Neurospora crassa NCU01966, Ribosomal protein L37

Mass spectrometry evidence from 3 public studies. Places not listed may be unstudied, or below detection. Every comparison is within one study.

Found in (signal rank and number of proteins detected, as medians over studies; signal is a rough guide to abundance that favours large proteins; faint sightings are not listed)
cultured cells: no. 530 of 3200 (2 studies, 200 to 850)
mycelium: no. 1500 of 3600 (1 study)
conidia: no. 1900 of 3600 (1 study)